**Proteins captured from human blood plasma with Mag-Net magnetic beads, measured by label-free DIA (1 to 233 of 934)**

Mag-Net uses strong anion-exchange magnetic beads to capture membrane-bound particles such as extracellular vesicles from plasma. The bead-bound material was digested and analysed by data-independent acquisition mass spectrometry. The method is meant to reach vesicle and cell-derived proteins that are hard to see in whole plasma.

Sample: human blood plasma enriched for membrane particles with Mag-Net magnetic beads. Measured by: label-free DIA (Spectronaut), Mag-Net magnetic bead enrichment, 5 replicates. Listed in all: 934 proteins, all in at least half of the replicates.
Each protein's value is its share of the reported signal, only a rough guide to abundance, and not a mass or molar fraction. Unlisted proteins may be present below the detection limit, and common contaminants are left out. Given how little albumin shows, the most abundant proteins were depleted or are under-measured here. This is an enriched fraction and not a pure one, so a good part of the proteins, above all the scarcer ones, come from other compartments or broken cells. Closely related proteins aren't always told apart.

Gene	Name	Abundance (%)	Known location
ITIH2	Inter-alpha-trypsin inhibitor heavy chain H2	14	secreted
C4A	Complement C4-A	9.8	secreted and synapse
F2	Prothrombin	8	secreted and extracellular space
C4BPA	C4b-binding protein alpha chain	7.4	secreted
ITIH1	Inter-alpha-trypsin inhibitor heavy chain H1	6.7	secreted
VTN	Vitronectin	4.3	secreted and extracellular space
FGB	Fibrinogen beta chain	2.9	secreted
C4B	Complement C4-B	2.7	secreted and synapse
KNG1	Kininogen-1	2.4	secreted and extracellular space
AMBP	Protein AMBP	2.2	secreted and endoplasmic reticulum
CLU	Clusterin	2.2	secreted and cytoplasm
PROS1	Vitamin K-dependent protein S	2.2	secreted
FGG	Fibrinogen gamma chain	2	secreted
C4BPB	C4b-binding protein beta chain	1.9	secreted
APOA1	Apolipoprotein A-I	1.7	secreted
FGA	Fibrinogen alpha chain	1.6	secreted
PON1	Serum paraoxonase/arylesterase 1	1.4	secreted and extracellular space
HABP2	Factor VII-activating protease	1.2	secreted
F10	Coagulation factor X	1.2	secreted
ALB	Albumin	1	secreted
ITIH3	Inter-alpha-trypsin inhibitor heavy chain H3	0.9	secreted
LUM	Lumican	0.83	secreted and extracellular space
SERPING1	Plasma protease C1 inhibitor	0.79	secreted
F9	Coagulation factor IX	0.75	secreted
IGHA2	Immunoglobulin heavy constant alpha 2	0.74	secreted and cell membrane
C1S	Complement C1s subcomponent	0.72	secreted and cell surface
FN1	Fibronectin	0.67	secreted and extracellular space
LPA	Apolipoprotein(a)	0.66	
IGHM	Immunoglobulin heavy constant mu	0.58	secreted and cell membrane
F5	Coagulation factor V	0.58	secreted
TTR	Transthyretin	0.51	secreted and cytoplasm
APOA2	Apolipoprotein A-II	0.48	secreted
IGHA1	Immunoglobulin heavy constant alpha 1	0.46	secreted and cell membrane
APOE	Apolipoprotein E	0.45	secreted and extracellular space
APOC3	Apolipoprotein C-III	0.45	secreted
C3	Complement C3	0.44	secreted and cell surface
THBS1	Thrombospondin-1	0.44	secreted and cell surface
PROZ	Vitamin K-dependent protein Z	0.35	secreted
THBS4	Thrombospondin-4	0.35	endoplasmic reticulum and sarcoplasmic reticulum
MASP1	Mannan-binding lectin serine protease 1	0.34	secreted
APOC2	Apolipoprotein C-II	0.34	secreted
IGLC2/IGLC3	Immunoglobulin lambda constant 2	0.32	secreted and cell membrane
PROC	Vitamin K-dependent protein C	0.32	secreted and Golgi
COMP	Cartilage oligomeric matrix protein	0.3	secreted and extracellular space
ACTB/ACTG1	Actin, cytoplasmic 1	0.29	cytoplasm and cytoskeleton
LGALS3BP	Galectin-3-binding protein	0.26	secreted and extracellular space
IGHG1	Immunoglobulin heavy constant gamma 1	0.24	secreted and cell membrane
GP1BA	Platelet glycoprotein Ib alpha chain	0.24	membrane
IGHG3	Immunoglobulin heavy constant gamma 3	0.21	secreted and cell membrane
JCHAIN	Immunoglobulin J chain	0.18	secreted
CPN2	Carboxypeptidase N subunit 2	0.18	secreted
APOB	Apolipoprotein B-100	0.18	cytoplasm and secreted
IGKC	Immunoglobulin kappa constant	0.17	secreted and cell membrane
CP	Ceruloplasmin	0.17	secreted
APOC1	Apolipoprotein C-I	0.14	secreted
C9	Complement component C9	0.14	secreted and target cell membrane
SERPINA3	Alpha-1-antichymotrypsin	0.13	secreted
CD5L	CD5 antigen-like	0.13	secreted and cytoplasm
CPN1	Carboxypeptidase N catalytic chain	0.13	secreted and extracellular space
C1R	Complement C1r subcomponent	0.12	secreted and cell surface
A2M	Alpha-2-macroglobulin	0.11	secreted
SERPINA1	Alpha-1-antitrypsin	0.11	secreted and endoplasmic reticulum
CD44	CD44 antigen	0.11	cell membrane and cell projection
APOD	Apolipoprotein D	0.11	secreted
NCAM1	Neural cell adhesion molecule 1	0.1	cell membrane and secreted
MASP2	Mannan-binding lectin serine protease 2	0.1	secreted
HP	Haptoglobin	0.099	secreted
SPP2	Secreted phosphoprotein 24	0.098	secreted
COLEC11	Collectin-11	0.09	secreted
APOA4	Apolipoprotein A-IV	0.086	secreted
IGLL5	Immunoglobulin lambda-like polypeptide 5	0.082	secreted
HPR	Haptoglobin-related protein	0.081	secreted
CRP	C-reactive protein	0.077	secreted
SPARCL1	SPARC-like protein 1	0.077	secreted and extracellular space
FBLN1	Fibulin-1	0.077	secreted and extracellular space
HSP90B1	Endoplasmin	0.075	endoplasmic reticulum and sarcoplasmic reticulum lumen
HEG1	Protein HEG homolog 1	0.072	cell membrane and cell junction
VWF	von Willebrand factor	0.067	secreted and extracellular space
SERPIND1	Heparin cofactor 2	0.067	
CNDP1	Beta-Ala-His dipeptidase	0.065	secreted
SERPINA10	Protein Z-dependent protease inhibitor	0.065	secreted
IGKV4-1	Immunoglobulin kappa variable 4-1	0.063	secreted and cell membrane
HRG	Histidine-rich glycoprotein	0.06	secreted
SERPINC1	Antithrombin-III	0.06	secreted and extracellular space
SERPINF2	Alpha-2-antiplasmin	0.059	secreted
APOL1	Apolipoprotein L1	0.058	secreted
C1RL	Complement C1r subcomponent-like protein	0.057	secreted
SELENOP	Selenoprotein P	0.056	secreted
ORM1	Alpha-1-acid glycoprotein 1	0.052	secreted
PODXL	Podocalyxin	0.049	apical cell membrane and cell projection
FLNA	Filamin-A	0.048	cytoplasm and cell cortex
COLEC10	Collectin-10	0.048	secreted and Golgi
PF4/PF4V1	Platelet factor 4	0.048	secreted
HSPA5	Endoplasmic reticulum chaperone BiP	0.047	endoplasmic reticulum and melanosome
IGHG2	Immunoglobulin heavy constant gamma 2	0.047	secreted and cell membrane
ORM2	Alpha-1-acid glycoprotein 2	0.047	secreted
PI16	Peptidase inhibitor 16	0.047	secreted
AGT	Angiotensinogen	0.046	secreted
F7	Coagulation factor VII	0.044	secreted
YWHAB	14-3-3 protein beta/alpha	0.043	cytoplasm and melanosome
PODN	Podocan	0.043	secreted and extracellular space
RELN	Reelin	0.042	secreted and extracellular space
LAMB1	Laminin subunit beta-1	0.042	secreted and extracellular space
MMRN1	Multimerin-1	0.042	secreted
LRP1	Prolow-density lipoprotein receptor-related protein 1	0.042	cell membrane and membrane
IGHV3-7	Immunoglobulin heavy variable 3-7	0.041	secreted and cell membrane
ACAN	Aggrecan core protein	0.041	secreted and extracellular space
HBB	Hemoglobin subunit beta	0.041	
SPARC	SPARC	0.041	secreted and extracellular space
YWHAZ	14-3-3 protein zeta/delta	0.04	cytoplasm and melanosome
STOM	Stomatin	0.04	cell membrane and cytoplasm
TNXB	Tenascin-X	0.039	secreted and extracellular space
LTBP1	Latent-transforming growth factor beta-binding protein 1	0.037	secreted and extracellular space
TPM4	Tropomyosin alpha-4 chain	0.037	cytoplasm and cytoskeleton
ANGPTL6	Angiopoietin-related protein 6	0.036	secreted
ITGA2B	Integrin alpha-IIb	0.035	membrane
ACTA2/ACTG2	Actin, aortic smooth muscle	0.035	cytoplasm and cytoskeleton
APCS	Serum amyloid P-component	0.035	secreted
IGKV3D-11/IGKV3-11	Immunoglobulin kappa variable 3D-11	0.035	secreted and cell membrane
ITGB3	Integrin beta-3	0.034	cell membrane and cell projection
RAP1B	Ras-related protein Rap-1b	0.034	cell membrane and cytoplasm
GAPDH	Glyceraldehyde-3-phosphate dehydrogenase	0.033	cytoplasm and cytosol
APMAP	Adipocyte plasma membrane-associated protein	0.033	membrane
IGKV2-29	Immunoglobulin kappa variable 2-29	0.033	secreted and cell membrane
CD248	Endosialin	0.033	membrane
IGKV3-20	Immunoglobulin kappa variable 3-20	0.032	secreted and cell membrane
P4HB	Protein disulfide-isomerase	0.032	endoplasmic reticulum and melanosome
IGLV5-45	Immunoglobulin lambda variable 5-45	0.031	secreted and cell membrane
TLN1	Talin-1	0.03	cell projection and ruffle membrane
AHSG	Alpha-2-HS-glycoprotein	0.03	secreted
GSN	Gelsolin	0.029	cytoplasm and cytoskeleton
SAA4	Serum amyloid A-4 protein	0.029	secreted
APOF	Apolipoprotein F	0.029	secreted
CFL1	Cofilin-1	0.029	nucleus and cytoplasm
GPLD1	Phosphatidylinositol-glycan-specific phospholipase D	0.029	secreted
NID1	Nidogen-1	0.029	secreted and extracellular space
PCSK9	Proprotein convertase subtilisin/kexin type 9	0.028	cytoplasm and secreted
CALR	Calreticulin	0.028	endoplasmic reticulum and cytoplasm
CHGA	Chromogranin-A	0.028	secreted and cytoplasmic vesicle
TF	Serotransferrin	0.028	secreted
C5	Complement C5	0.028	secreted and target cell membrane
MADCAM1	Mucosal addressin cell adhesion molecule 1	0.026	membrane
IGKV3-15	Immunoglobulin kappa variable 3-15	0.026	secreted and cell membrane
CD93	Complement component C1q receptor	0.025	cell membrane
SELL	L-selectin	0.025	cell membrane
HSP90AB1	Heat shock protein HSP 90-beta	0.025	cytoplasm and melanosome
GC	Vitamin D-binding protein	0.025	secreted
TNC	Tenascin	0.024	secreted and extracellular space
SRGN	Serglycin	0.024	cytoplasmic granule and cytolytic granule
CFH	Complement factor H	0.023	secreted
HSPA1A/HSPA1B	Heat shock 70 kDa protein 1A	0.023	cytoplasm and nucleus
APOM	Apolipoprotein M	0.022	secreted
SHBG	Sex hormone-binding globulin	0.022	secreted
PLTP	Phospholipid transfer protein	0.021	secreted and nucleus
MYH9	Myosin-9	0.021	cytoplasm and cytoskeleton
FERMT3	Fermitin family homolog 3	0.021	cell projection and podosome
NRP1	Neuropilin-1	0.021	secreted and mitochondrion
PCSK6	Proprotein convertase subtilisin/kexin type 6	0.02	secreted and endoplasmic reticulum
IGHV3-72	Immunoglobulin heavy variable 3-72	0.019	secreted and cell membrane
SUSD5	Sushi domain-containing protein 5	0.019	membrane
ITIH4	Inter-alpha-trypsin inhibitor heavy chain H4	0.019	secreted
PRG2	Bone marrow proteoglycan	0.018	secreted and cytoplasmic vesicle
TGFB1	Transforming growth factor beta-1 proprotein	0.018	secreted and extracellular space
IGLV8-61	Immunoglobulin lambda variable 8-61	0.018	secreted and cell membrane
NRP2	Neuropilin-2	0.018	membrane and secreted
GOLM1	Golgi membrane protein 1	0.018	Golgi
IGHV3-30/IGHV3-30-3/IGHV3-30-5	Immunoglobulin heavy variable 3-30	0.018	secreted and cell membrane
MENT	Protein MENT	0.018	secreted
ECM1	Extracellular matrix protein 1	0.018	secreted and extracellular space
HPX	Hemopexin	0.018	secreted
PTPRG	Receptor-type tyrosine-protein phosphatase gamma	0.018	membrane
IGLC7	Immunoglobulin lambda constant 7	0.017	secreted and cell membrane
PLG	Plasminogen	0.017	secreted
ABI3BP	Target of Nesh-SH3	0.017	secreted
PGLYRP2	N-acetylmuramoyl-L-alanine amidase	0.017	secreted and membrane
SOD3	Extracellular superoxide dismutase [Cu-Zn]	0.016	secreted and extracellular space
GP1BB	Platelet glycoprotein Ib beta chain	0.016	membrane
PDIA3	Protein disulfide-isomerase A3	0.016	endoplasmic reticulum and melanosome
LBP	Lipopolysaccharide-binding protein	0.015	secreted and cytoplasmic granule membrane
PLEK	Pleckstrin	0.015	
TUBA1B/TUBA1C	Tubulin alpha-1B chain	0.015	cytoplasm and cytoskeleton
CALM1/CALM2/CALM3	Calmodulin-1	0.015	cytoplasm and cytoskeleton
OGN	Mimecan	0.015	secreted and extracellular space
IGHV3-74	Immunoglobulin heavy variable 3-74	0.015	secreted and cell membrane
SELPLG	P-selectin glycoprotein ligand 1	0.015	membrane
SERPINA5	Plasma serine protease inhibitor	0.015	secreted and extracellular space
IGKV1-5	Immunoglobulin kappa variable 1-5	0.015	secreted and cell membrane
TUBB1	Tubulin beta-1 chain	0.015	cytoplasm and cytoskeleton
PSMA1	Proteasome subunit alpha type-1	0.014	cytoplasm and nucleus
CAVIN2	Caveolae-associated protein 2	0.014	cytoplasm and cytosol
CSF1R	Macrophage colony-stimulating factor 1 receptor	0.014	cell membrane
PLXNB1	Plexin-B1	0.014	cell membrane and secreted
SSC5D	Soluble scavenger receptor cysteine-rich domain-containing protein SSC5D	0.014	secreted and cytoplasm
HBA1	Hemoglobin subunit alpha	0.014	
APP	Amyloid-beta precursor protein	0.014	cell membrane and membrane
PRG4	Proteoglycan 4	0.013	secreted
C8B	Complement component C8 beta chain	0.013	secreted and target cell membrane
LYVE1	Lymphatic vessel endothelial hyaluronic acid receptor 1	0.013	cell membrane
CD99	CD99 antigen	0.013	membrane
PLXDC1	Plexin domain-containing protein 1	0.013	secreted and cell membrane
IGHV4-38-2	Immunoglobulin heavy variable 4-38-2	0.013	secreted and cell membrane
IGLV7-43	Immunoglobulin lambda variable 7-43	0.013	secreted and cell membrane
CLEC11A	C-type lectin domain family 11 member A	0.012	cytoplasm and secreted
TMSB4X	Thymosin beta-4	0.012	cytoplasm and cytoskeleton
C1QTNF3	Complement C1q tumor necrosis factor-related protein 3	0.012	secreted
IGLV3-25	Immunoglobulin lambda variable 3-25	0.012	secreted and cell membrane
PSMA7	Proteasome subunit alpha type-7	0.012	cytoplasm and nucleus
CRTAC1	Cartilage acidic protein 1	0.012	secreted and extracellular space
VCL	Vinculin	0.012	cell membrane and cell junction
TUBB4B	Tubulin beta-4B chain	0.012	cytoplasm and cytoskeleton
PRKCSH	Glucosidase 2 subunit beta	0.011	endoplasmic reticulum
PON3	Serum paraoxonase/lactonase 3	0.011	secreted and extracellular space
FLT4	Vascular endothelial growth factor receptor 3	0.011	cell membrane and cytoplasm
OMD	Osteomodulin	0.011	secreted and extracellular space
YWHAE	14-3-3 protein epsilon	0.011	nucleus and cytoplasm
TGFBI	Transforming growth factor-beta-induced protein ig-h3	0.011	secreted and extracellular space
CPB2	Carboxypeptidase B2	0.01	secreted
IGFALS	Insulin-like growth factor-binding protein complex acid labile subunit	0.01	secreted and extracellular space
SPP1	Osteopontin	0.0098	secreted
F8	Coagulation factor VIII	0.0094	secreted and extracellular space
CFHR3	Complement factor H-related protein 3	0.0093	secreted
GPX3	Glutathione peroxidase 3	0.0092	secreted
MYL6	Myosin light polypeptide 6	0.0091	
F12	Coagulation factor XII	0.009	secreted
IGHG4	Immunoglobulin heavy constant gamma 4	0.009	secreted and cell membrane
CD36	Platelet glycoprotein 4	0.0089	cell membrane and membrane raft
CFB	Complement factor B	0.0089	secreted and cell surface
ILK	Scaffold protein ILK	0.0089	cell junction and focal adhesion
ZYX	Zyxin	0.0087	cytoplasm and cytoskeleton
AFM	Afamin	0.0087	secreted
LIMS1	LIM and senescent cell antigen-like-containing domain protein 1	0.0087	cell junction and focal adhesion
DPT	Dermatopontin	0.0086	secreted and extracellular space
SPN	Leukosialin	0.0084	membrane and cell projection

The top of the list is dominated by soluble plasma proteins that bind the charged beads, not by vesicle markers. These include inter-alpha-trypsin inhibitor heavy chains, complement C4 with C4b-binding protein, and vitamin K-dependent coagulation factors (prothrombin, protein S, factors IX and X, proteins C and Z), so the list is not a pure vesicle proteome. Platelet proteins such as thrombospondin-1 and glycoprotein Ib alpha also appear, and albumin drops to about 1%.